**Trim67, Tripartite motif-containing 67, Rattus norvegicus**

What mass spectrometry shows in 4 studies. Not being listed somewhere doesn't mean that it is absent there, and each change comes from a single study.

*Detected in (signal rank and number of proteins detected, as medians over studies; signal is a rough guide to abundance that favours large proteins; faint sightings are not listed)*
  cortical neurons | no. 1900 of 4700 (1 study)
  cultured neuronal cells | no. 2800 of 6300 (1 study)
  cerebellum molecular layer | no. 2700 of 5100 (1 study)
  cerebellar white matter | no. 2900 of 4900 (1 study)

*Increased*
  NHE6 knockout vs wild type [hippocampus of 8.5-month-old male rats]: 1.5x (n=7)